# SHM1 Serine hydroxymethyltransferase 1, mitochondrial, Arabidopsis thaliana

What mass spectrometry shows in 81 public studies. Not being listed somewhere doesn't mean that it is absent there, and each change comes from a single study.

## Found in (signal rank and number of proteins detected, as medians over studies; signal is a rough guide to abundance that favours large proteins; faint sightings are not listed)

leaf epidermis: rank 37 of 3700 (1 study)
seedling (Arabidopsis thaliana with Actinacidiphila cocklensis): rank 33 of 2400 (1 study)
leaf epidermis (Arabidopsis thaliana with Fusarium graminearum): rank 41 of 3600 (1 study)
seedling (Arabidopsis thaliana with Actinacidiphila bryophytorum): rank 37 of 2400 (1 study)
seedling: rank 61 of 3800 (19 studies, middle half 44 to 140)
shoot: rank 81 of 4400 (5 studies, 39 to 1000)
leaf: rank 57 of 2100 (17 studies, middle half 35 to 93)
whole plant: rank 120 of 4800 (4 studies, 34 to 260)
rosette: rank 150 of 2500 (5 studies, 26 to 270)
root: rank 1100 of 4800 (5 studies, 210 to 5000)
mature pollen: rank 1000 of 3700 (1 study)
seed: rank 1700 of 7800 (1 study)
dry seed: rank 1200 of 2800 (1 study)
cell suspension culture: rank 3300 of 4800 (1 study)

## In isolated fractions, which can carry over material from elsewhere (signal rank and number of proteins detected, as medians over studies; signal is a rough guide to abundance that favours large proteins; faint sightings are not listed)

cotyledon, soluble fraction: rank 28 of 1800 (1 study)
chloroplasts: rank 60 of 3700 (1 study)
rosette, apoplast: rank 50 of 820 (1 study)
leaf, cell wall: rank 120 of 2300 (1 study)
leaf, thylakoid membranes: rank 86 of 1100 (3 studies, 39 to 280)
leaf, apoplastic fluid: rank 95 of 1300 (1 study)
leaf, membranes: rank 120 of 2000 (2 studies, 66 to 170)
shoot, thylakoids: rank 160 of 2600 (1 study)
leaf, thylakoid BN-PAGE band 2: rank 84 of 440 (1 study)
leaf nuclei, nuclear extract: rank 180 of 1600 (1 study)
hypocotyl, cytosol: rank 280 of 2900 (1 study)
leaf, chloroplasts: rank 200 of 1400 (1 study)
leaf apoplast, apoplastic fluid (Arabidopsis thaliana with Albugo laibachii): rank 250 of 2000 (1 study)
leaf, ammonium sulfate fraction: rank 210 of 1300 (1 study)
leaf, Golgi apparatus: rank 190 of 730 (1 study)
pollen, mitochondria: rank 210 of 880 (1 study)
hypocotyl, membranes: rank 220 of 910 (1 study)
leaf apoplast, apoplastic fluid: rank 290 of 1400 (2 studies, 250 to 320)
leaf apoplast, apoplastic fluid (Arabidopsis thaliana with Albugo candida): rank 490 of 2000 (1 study)
inflorescence, nuclei-enriched extract: rank 660 of 3200 (1 study)

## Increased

YFP-AFP2 overexpression vs dwa1 dwa2 double mutant, both in dwa1 dwa2 background — dry seeds of Arabidopsis thaliana — 2.9× (n=3)
26 h vs 6 h after imbibition — seeds of Arabidopsis thaliana Col-0 — 2.5× (n=3)
72 h vs 48 h after imbibition — seeds of Arabidopsis thaliana Col-0 — 9.3× (n=3)
24 h white light vs 0 h (etiolated) — whole seedlings of Arabidopsis thaliana Col-0 grown 3 days in the dark — 2.2× (n=3)
48 h white light vs 0 h (etiolated) — whole seedlings of Arabidopsis thaliana Col-0 grown 3 days in the dark — 4× (n=3)
72 h white light vs 0 h (etiolated) — whole seedlings of Arabidopsis thaliana Col-0 grown 3 days in the dark — 5.2× (n=3)
96 h white light vs 0 h (etiolated) — whole seedlings of Arabidopsis thaliana Col-0 grown 3 days in the dark — 5.5× (n=3)
light-grown vs dark-grown — Arabidopsis thaliana cell suspension cultures — 16× (n=4)

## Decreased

phosphate vs phosphate-starved — Arabidopsis thaliana suspension cell cultures — 2× (n=4)
hypk-1 mutant vs wild type — leaves of Arabidopsis thaliana plants — 1.6× (n=3)
amiNAA10 knockdown vs wild type — leaves of Arabidopsis thaliana — 1.7× (n=3)
bpg2 mutant with heterozygous uS10c deletion vs wild type — 3-day-old Arabidopsis thaliana seedlings — 2.3× (n=3)
150 mM NaCl for 2 days vs untreated, in Col-0 — seedlings of Arabidopsis thaliana Col-0 — 1.5× (n=3)
lincomycin vs untreated, in Col-0 — 6-day-old Arabidopsis thaliana Col-0 seedlings — 7.1× (n=3)
lincomycin vs untreated, in gun1-102 mutant — 6-day-old Arabidopsis thaliana gun1-102 mutant seedlings — 5.5× (n=3)
var1-1 mutant vs wild type, under cold stress at 12 °C — whole Arabidopsis thaliana plants — 1.7× (n=3)
nitrogen starvation vs control with nitrogen — Arabidopsis thaliana Col-0 plants — 2.3× (n=4)
nitrogen starvation vs control with nitrogen, in atg5 knockout — Arabidopsis thaliana plants — 2.9× (n=4)
nitrogen starvation vs control with nitrogen, in atg7 knockout — Arabidopsis thaliana plants — 2.6× (n=4)
nitrogen starvation vs control with nitrogen, in atg8 nine-gene mutant — Arabidopsis thaliana plants — 2.6× (n=4)

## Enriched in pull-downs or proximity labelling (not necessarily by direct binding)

TRB3-GFP pull-down vs EDS1-GFP background control — anti-GFP pull-downs from nuclei-enriched extracts of leaves of transgenic Arabidopsis thaliana plants — 3.4× (n=3)
MTF BirA mitochondrial pull-down vs wild-type control pull-down — streptavidin pull-downs of mitochondria from Arabidopsis thaliana root cell cultures — 3.4× (n=3)
SWP73A-YFP pull-down vs YFP-only control — anti-GFP pull-downs from three-week-old Arabidopsis thaliana plants — 2.2× (n=6)
SWP73B-YFP pull-down vs YFP-only control — anti-GFP pull-downs from three-week-old Arabidopsis thaliana plants — 2× (n=6)
Turbo-FMT pull-down vs Turbo-YFP pull-down — streptavidin pull-downs of biotinylated proteins from Arabidopsis thaliana seedlings — 25× (n=3)